Homo sapiens KLC3, Kinesin light chain 3

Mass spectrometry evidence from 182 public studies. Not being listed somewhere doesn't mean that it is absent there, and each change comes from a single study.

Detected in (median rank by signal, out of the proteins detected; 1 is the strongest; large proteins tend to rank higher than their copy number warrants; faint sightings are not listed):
* epidermis | no. 460 of 2400 (2 studies, 180 to 740)
* organotypic epidermis | no. 970 of 6700 (1 study)
* bronchial epithelial cells | no. 950 of 5500 (1 study)
* bronchial epithelial cells (Homo sapiens with Severe acute respiratory syndrome-related coronavirus) | no. 950 of 5400 (1 study)
* QBI-293 cells | no. 1100 of 7000 (1 study)
* bronchial epithelial cells (Homo sapiens with Severe acute respiratory syndrome coronavirus 2) | no. 1000 of 5400 (1 study)
* SNU-C5 cells (Homo sapiens with Escherichia coli) | no. 1400 of 9100 (1 study)
* medulla oblongata | no. 790 of 2900 (1 study)
* SNU-C5 cells | no. 1300 of 8000 (1 study)
* HGEK-16 gingival keratinocytes (Homo sapiens with Aggregatibacter actinomycetemcomitans) | no. 920 of 3300 (1 study)
* skin organoid epidermis | no. 1400 of 7100 (1 study)
* HGEK-16 gingival keratinocytes (Homo sapiens with Aggregatibacter aphrophilus) | no. 1100 of 3300 (1 study)
* stratum corneum | no. 1200 of 3500 (1 study)
* limbal epithelial stem cells | no. 1300 of 4100 (1 study)
* HGEK-16 gingival keratinocytes (Homo sapiens with Aggregatibacter aphrophilus with Aggregatibacter actinomycetemcomitans) | no. 1200 of 3300 (1 study)
* HGEK-16 gingival keratinocytes | no. 1200 of 3100 (1 study)
* epidermis of skin equivalent | no. 1300 of 3700 (1 study)
* mammary xenograft tumor (Homo sapiens with Mus musculus) | no. 2000 of 8100 (1 study)
* HEK293A cells | no. 1500 of 4400 (1 study)
* urothelial cells | no. 2000 of 7500 (1 study)
* urothelial cells (Homo sapiens with BK polyomavirus) | no. 2000 of 7500 (1 study)
* COR-L24 cells | no. 2300 of 8500 (1 study)
* A-498 cells | no. 2300 of 7400 (1 study)
* keratinocytes | no. 1700 of 4000 (5 studies, 1300 to 2100)
* OKF6/TERT1 cells | no. 1800 of 4100 (1 study)
* HBEC3-KT cells | no. 1900 of 4600 (1 study)
* N/TERT keratinocytes | no. 1900 of 4700 (1 study)
* skin | no. 1700 of 3700 (5 studies, 1200 to 2900)
* stem cell-derived islets | no. 2000 of 4700 (1 study)
* BxPC-3 cells | no. 1700 of 3400 (2 studies)
* cultured breast cell line | no. 2500 of 6900 (1 study)
* choroid plexus organoids | no. 2400 of 6300 (1 study)
* cerebellum | no. 1900 of 3900 (1 study)
* Panc 10.05 cells | no. 2300 of 5500 (1 study)
* HaCaT cells | no. 2900 of 8400 (3 studies, 2600 to 6000)
* MDA-MB-468 cells | no. 3100 of 8800 (2 studies, 2300 to 3900)
* HaCaT cells (Homo sapiens with Human alphaherpesvirus 1) | no. 2600 of 5800 (1 study)
* colon cancer cells | no. 2600 of 6100 (1 study)
* HCT116 cells | no. 2600 of 6000 (24 studies, middle half 2300 to 2900)
* QH cells | no. 2000 of 3500 (1 study)
* KYSE-270 cells | no. 3100 of 8300 (1 study)
* cerebral organoids | no. 2400 of 4400 (2 studies, 1600 to 3200)
* germinal vesicle oocytes | no. 2800 of 6000 (1 study)
* prostate cancer cells | no. 3600 of 9600 (1 study)
* EGI-1 cells | no. 2800 of 5800 (1 study)
* MAST109 cells | no. 3400 of 8700 (1 study)
* Ishikawa cells | no. 3000 of 6800 (1 study)
* DLD-1 cells | no. 3500 of 8900 (3 studies, 1800 to 6700)
* iPSC-derived retinal pigment epithelium | no. 3300 of 7600 (1 study)
* endometrium | no. 2400 of 4000 (1 study)
* NCI-H292 cells | no. 3000 of 6000 (1 study)
* MCF10A cells | no. 3400 of 7300 (4 studies, 2500 to 5300)
* pancreatic duct-like organoids | no. 2900 of 5200 (2 studies, 2100 to 3600)
* VCaP cells | no. 3400 of 7100 (1 study)
* SKOV3-IP1 cells | no. 3200 of 6300 (1 study)
* 22Rv1 cells | no. 3300 of 6700 (3 studies, 2800 to 4200)
* KCNR cells | no. 3800 of 8700 (1 study)
* Mast97 cells | no. 3800 of 8700 (1 study)
* SW480 cells | no. 3800 of 8500 (3 studies, 2800 to 4800)
* brain | no. 2600 of 3800 (1 study)
* BT-20 cells | no. 3700 of 8100 (1 study)
* SCaBER cells | no. 3100 of 5400 (1 study)
* HUVEC-CS cells | no. 3300 of 5900 (1 study)
* HT-29 cells | no. 3700 of 7500 (1 study)
* head and neck squamous cell carcinoma tumor | no. 4200 of 9200 (1 study)
* luminal progenitor cells | no. 3400 of 5800 (1 study)
* AGS cells | no. 3300 of 5300 (3 studies, 2700 to 5000)
* A431 cells | no. 4000 of 7900 (3 studies, 1900 to 4500)
* ARPE-19 cells | no. 4200 of 8300 (1 study)
* HEK293 cells | no. 4000 of 7300 (14 studies, middle half 2600 to 4500)
* oral squamous cell carcinoma | no. 3200 of 4600 (1 study)
* OECM-1 cells | no. 3800 of 6700 (1 study)
* HEK293T cells | no. 3900 of 6800 (8 studies, middle half 3600 to 4500)
* low-grade serous ovarian carcinoma cell lines | no. 3500 of 5500 (1 study)
* lymphoma cell lines | no. 4600 of 9100 (1 study)
* OVCAR-8 cells | no. 3700 of 6000 (1 study)
* MCF7 and T47D cells | no. 4100 of 7400 (1 study)
* granulosa cells | no. 3600 of 5700 (1 study)
* AML cells | no. 3900 of 6600 (1 study)
* U251 cells | no. 3600 of 5400 (1 study)
* N/TERT-1 keratinocytes | no. 4100 of 6900 (1 study)
* K562 cells | no. 4300 of 7800 (2 studies, 3900 to 4800)
* esophagus | no. 3900 of 6000 (1 study)
* MDA-MB-231 cells | no. 4900 of 9300 (3 studies, 3300 to 5100)
* MCF7 cells | no. 4600 of 8100 (4 studies, 3200 to 6200)
* 2-cell embryo | no. 4000 of 6100 (1 study)
* RKO cells | no. 3900 of 5600 (2 studies, 2800 to 4900)
* Huh7 cells | no. 5000 of 9000 (2 studies, 2500 to 7500)
* NCI-H1568 cells | no. 4500 of 7200 (1 study)
* HAP1 cells | no. 4600 of 7200 (5 studies, 3800 to 5800)
* KBM-7 cells | no. 4700 of 7500 (1 study)
* PANC-1 cells | no. 4900 of 8400 (1 study)
* leukemic stem/progenitor cells | no. 4800 of 7800 (1 study)
* 1321N1 cells | no. 5600 of 11000 (1 study)
* trophectoderm-like cells | no. 5100 of 8600 (1 study)
* H441 cells | no. 4900 of 7700 (2 studies, 4500 to 5300)
* mobilized peripheral blood CD34+ cells | no. 5100 of 8300 (1 study)
* TT cells | no. 5100 of 8100 (1 study)
* SK-MEL-28 cells | no. 5900 of 11000 (1 study)
* LS1034 cells | no. 5000 of 7900 (1 study)
* Calu-3 cells (Homo sapiens with Severe acute respiratory syndrome coronavirus 2) | no. 4900 of 7400 (3 studies, 3100 to 5100)
* Caco-2 cells | no. 5100 of 7400 (1 study)
* lung | no. 6100 of 9800 (2 studies, 5200 to 7000)
* PC-3 cells | no. 5800 of 9000 (1 study)
* A375 cells | no. 6300 of 9000 (1 study)
* LS180 cells | no. 7000 of 11000 (1 study)

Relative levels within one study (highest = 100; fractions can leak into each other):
* endometrium cancer cell lines 100, prostate cancer cell lines 90, esophagus cancer cell lines 86, breast cancer cell lines 76, down to soft tissue cancer cell lines 13
* HCC1954 cells 100, HCC1937 cells 74, SK-BR-3 cells 72, HCC1187 cells 62, down to BT-549 cells 26
* HCC1143 cells 100, BT-20 cells 41, HCC38 cells 41, T47D cells 29, down to CAL-51 cells 17
* HCC1937 cells 100, MDA-MB-468 cells 42, HCC2157 cells 40, HCC1599 cells 31, down to MDA-MB-453 cells 17
* COR-L24 cells 100, KYSE-270 cells 62, TT cells 17
* A431 cells 100, MCF7 cells 36, NCI-H1975 cells 26, NCI-H2030 cells 24, down to SK-MEL-2 cells 7
* Panc 10.05 cells 100, HPAC cells 18, SW1990 cells 16, PANC-1 cells 5
* fractions of HEK293T cells: REEP5-positive ER membrane vesicles 100, microsomes 21, whole 21

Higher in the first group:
* human Calu-3 cells | SARS-CoV-2 infection (24 h) vs mock | 1.4x (n=3)
* FACS-sorted erythroid cells from in vitro differentiation of human CD34+ hematopoietic stem and progenitor cells | orthochromatic stage vs polychromatophilic stage | 3.6x (n=4)
* patient-derived GNS166 glioma stem cells cultured as adherent neural stem cell cultures | 5 µM FRB44 vs untreated | quantified only in FRB44 (n=4)
* patient-derived GNS166 glioma stem cells cultured as adherent neural stem cell cultures | 5 µM FRB56 vs untreated | quantified only in FRB56 (n=4)
* human HCT116 colorectal cancer cells | BRG1 knockout after 8 months vs early time point | 1.6x (n=2)
* human HEK293 Flp-In T-REx cells with tetracycline-induced KRAS-APEX2 fusion | KRAS G13D vs wild-type KRAS expression | 1.5x (n=3)
* human HEK293 cells | COX6B1 knockout vs wild type | 1.9x (n=3)
* human HEK293 cells | ATP5F1B knockout vs wild type | 2.9x (n=3)
* human HEK293 cells | SDHA knockout vs control | 2.5x (n=3)
* human HEK293T cells | chronic heat stress 39 °C for 4 days vs 37 °C, Hsp90β knockout | 2x (n=3)
* human HEK293T cells | miR-34a vs negative control siRNA | 1.3x (n=5)
* human HEK293T cells | abasic-modified miR-34a vs negative control siRNA | 1.4x (n=5)
* H9 human embryonic stem cells differentiating into induced neurons by NGN2 induction | day 1 vs day 0 of neuronal differentiation | 2.4x (n=2)
* H9 human embryonic stem cells differentiating into induced neurons by NGN2 induction | day 2 vs day 0 of neuronal differentiation | 2.6x (n=2)
* H9 human embryonic stem cells differentiating into induced neurons by NGN2 induction | day 4 vs day 0 of neuronal differentiation | 1.4x (n=2)
* human induced pluripotent stem cells differentiated into keratinocytes in culture | day 17 of differentiation vs day 0 | 3.9x (n=5)
* human Ff-I01 iPSCs differentiated into hepatocyte-like cells in 2D culture | day 4 of differentiation vs day 0 iPSCs | 3.1x (n=2)
* human Ff-I01 iPSCs differentiated into hepatocyte-like cells in 2D culture | day 7 of differentiation vs day 0 iPSCs | 2.1x (n=3)
* human Ff-I01 iPSCs differentiated into hepatocyte-like cells in 2D culture | day 9 of differentiation vs day 0 iPSCs | 2.1x (n=3)
* early-stage non-small cell lung cancer tumours | squamous cell carcinoma vs adenocarcinoma | 1.6x (n=32)
* human NCI-H510 small cell lung cancer cells with doxycycline-inducible ONECUT2 | ONECUT2 induction with doxycycline vs uninduced | 3x (n=4)
* pancreatic cells differentiated in vitro from human embryonic stem cell line HUES8 | day 59 duct-like organoids vs day 13 pancreatic progenitors | 1.6x (n=3)
* human PC-3 prostate cancer cells | long-term zinc treatment vs untreated | 2.7x (n=3)
* human SKOV3-IP1 ovarian cancer cells | 500 nM decitabine vs untreated | 1.6x (n=3)

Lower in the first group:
* human 22Rv1 prostate cancer cells vs human RWPE-1 benign prostate epithelial cells | 22Rv1 prostate cancer cells vs benign RWPE-1 cells, both in MEM | 1.6x (n=3)
* embryoid bodies differentiated from human HS980 embryonic stem cells vs human HS980 embryonic stem cells | embryoid body differentiation vs undifferentiated stem cells | 1.4x (n=3)
* human HEK293T cells | chronic heat stress 39 °C for 1 day vs 37 °C, wild type | 1.7x (n=3)
* human HEK293T cells | chronic heat stress 39 °C for 1 day vs 37 °C, Hsp90α knockout | 1.7x (n=3)
* human HEK293T cells | chronic heat stress 39 °C for 4 days vs 37 °C, Hsp90α knockout | 1.6x (n=3)
* induced hepatocytes differentiated from human iPSCs in culture vs human induced pluripotent stem cells | induced hepatocytes vs iPSCs, both control | quantified only in iPSC control (n=5)
* H9 human embryonic stem cells differentiating into induced neurons by NGN2 induction | day 6 vs day 0 of neuronal differentiation | 1.8x (n=2)
* H9 human embryonic stem cells differentiating into induced neurons by NGN2 induction | day 8 vs day 0 of neuronal differentiation | 2.9x (n=2)
* H9 human embryonic stem cells differentiating into induced neurons by NGN2 induction | day 10 vs day 0 of neuronal differentiation | 3.8x (n=2)
* H9 human embryonic stem cells differentiating into induced neurons by NGN2 induction | day 12 vs day 0 of neuronal differentiation | 5.9x (n=2)
* human K029A melanoma cells | chronic BRAF-inhibitor resistant vs parental, both DMSO-treated | 2.5x (n=3)
* human LNCaP prostate cancer cells vs human RWPE-1 benign prostate epithelial cells | LNCaP prostate cancer cells vs benign RWPE-1 cells, both in MEM | 3.2x (n=3)
* early-stage non-small cell lung cancer tumours | large cell neuroendocrine carcinoma vs adenocarcinoma | 1.5x (n=10)
* human MCF7 breast cancer cells | long-term estrogen-deprived (LTED) vs parental, both serum-starved and unstimulated | 4.9x (n=3)
* human MCF7 breast cancer cells | tamoxifen-resistant (TAMR) vs parental, both serum-starved and unstimulated | 1.7x (n=3)
* human MCF7 breast cancer cells | long-term estrogen-deprived (LTED) cells in their own estrogen-free medium vs parental cells in normal medium | 2.3x (n=3)
* human MCF7 breast cancer cells | tamoxifen-resistant (TAMR) cells with 4-hydroxytamoxifen vs parental cells in normal medium | 1.7x (n=3)
* human MCF7 breast cancer cells | long-term estrogen deprivation vs parental regular medium | 3.6x (n=3)
* human PC3 prostate cancer cells vs human RWPE-1 benign prostate epithelial cells | PC3 prostate cancer cells vs benign RWPE-1 cells, both in MEM | 2.5x (n=3)
* in vitro differentiated human SGBS adipocytes | 10 µM TBBPS vs DMSO (4 days) | 2.8x (n=4)
* in vitro differentiated human SGBS adipocytes | 10 µM TBBPS vs DMSO (8 days) | 2.5x (n=4)
* in vitro differentiated human SGBS adipocytes | 10 µM TCBPA vs DMSO (8 days) | 1.8x (n=4)
* in vitro differentiated human SGBS adipocytes | 10 µM TCBPS vs DMSO (8 days) | 2.6x (n=4)
* human SW620 colorectal adenocarcinoma cells vs human SW480 colorectal adenocarcinoma cells | SW620 vs SW480 cells | 2.3x (n=3)
* human UM-Chor1 chordoma cells expressing Cas9 | TBXT-inhibiting DARPin D4 vs control DARPin E3_5, both with non-targeting sgRNA | 1.8x (n=3)

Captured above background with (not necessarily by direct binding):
* immunoprecipitates from DSP-crosslinked human HCT116 cells | anti-Protrudin immunoprecipitation vs no-antibody control | quantified only in Protrudin IP (n=3)
* APEX2 proximity-labelling streptavidin pull-downs from human HEK293 Flp-In T-REx cells | APEX2-ULK1 vs APEX2 alone, both with non-targeting siRNA | quantified only in APEX2-ULK1, control siRNA (n=3)

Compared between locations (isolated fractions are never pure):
* Homo sapiens | cultured fibroblasts vs cultured keratinocytes | quantified only in keratinocytes (n=5)

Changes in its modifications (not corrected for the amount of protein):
* K323 acetylation (Q6P597): human HAP1 cells | MS-275 (3 µM, 24 h) vs untreated | 1.3x higher (n=3)
* S10 phosphorylation (Q6P597): human DLD-1 cells | 10% serum (10 min) vs untreated | 20x higher (n=4)
* S167 phosphorylation (Q6P597): human SW837 colorectal cancer cells | MRTX1257 (24 h) vs DMSO | 1.3x higher (n=4)
* S173 phosphorylation (Q6P597): human DLD-1 cells | 10% serum (10 min) vs untreated | 5.4x higher (n=4)
* S173 phosphorylation (Q6P597): human MCF7 breast cancer cells | palbociclib-resistant vs palbociclib-sensitive, both LTED in oestrogen-deprived medium | 5.6x higher (n=3)
* S466 phosphorylation (Q6P597): human 5637 bladder cancer cells | hypoxia and glucose deprivation vs normoxia and glucose-replete | 2x higher (n=3)
* S466 phosphorylation (Q6P597): FACS-sorted erythroid cells from in vitro differentiation of human CD34+ hematopoietic stem and progenitor cells | orthochromatic stage vs polychromatophilic stage | 3.6x higher (n=4)
* S466 phosphorylation (Q6P597): human MCF7 breast cancer cells | long-term estrogen-deprived (LTED) vs parental, both serum-starved and unstimulated | 5x lower (n=3)
* S466 phosphorylation (Q6P597): human OVCAR5 ovarian cancer cells | cisplatin for 24 h vs untreated, V5 control cells | 1.8x lower (n=4)
* S466 phosphorylation (Q6P597): human OVCAR5 ovarian cancer cells | cisplatin for 24 h vs untreated, V5-CT45 cells | 2.1x lower (n=4)
* S466 phosphorylation (Q6P597): human pluripotent stem cells differentiating into cerebral organoids | 4 days vs 0 min of differentiation | 1.6x lower (n=4)
* S466 phosphorylation (Q6P597): human pluripotent stem cells differentiating into cerebral organoids | 8 days vs 0 min of differentiation | 1.6x lower (n=4)
* S466 phosphorylation (Q6P597): human SW837 colorectal cancer cells | MRTX1257 (24 h) vs DMSO | 1.3x higher (n=4)
* S495 phosphorylation (Q6P597): human DLD-1 cells | 10% serum (10 min) vs untreated | 84x higher (n=4)
* S495 phosphorylation (Q6P597): human HaCaT cells | 10% serum (10 min) vs untreated | 59x higher (n=4)
* S495 phosphorylation (Q6P597): human ML-1 cells | 10% serum (10 min) vs untreated | 6.1x higher (n=4)
* S497 phosphorylation (Q6P597): human 5637 bladder cancer cells | hypoxia and glucose deprivation vs normoxia and glucose-replete | 2x higher (n=3)
* S497 phosphorylation (Q6P597): FACS-sorted erythroid cells from in vitro differentiation of human CD34+ hematopoietic stem and progenitor cells | orthochromatic stage vs polychromatophilic stage | 3x higher (n=4)
* S497 phosphorylation (Q6P597): human OVCAR5 ovarian cancer cells | cisplatin for 24 h vs untreated, V5-CT45 cells | 2.3x lower (n=4)
* S502 phosphorylation (Q6P597): human NCI-H358 lung cancer cells | MRTX1257 (24 h) vs DMSO | 1.5x lower (n=4)
* S502 phosphorylation (Q6P597): human SW-480 colorectal adenocarcinoma cells | LB-100 (4 µM, 12 h) vs untreated | 1.7x higher (n=4)
* S502 phosphorylation (Q6P597): human U251 glioblastoma cells | 10 µM ALGERNON (72 h) vs untreated | 1.6x higher (n=4)
* T498 phosphorylation (Q6P597): human pluripotent stem cells differentiating into cerebral organoids | 4 days vs 0 min of differentiation | 1.3x lower (n=4)
* T498 phosphorylation (Q6P597): human pluripotent stem cells differentiating into cerebral organoids | 8 days vs 0 min of differentiation | 1.3x lower (n=4)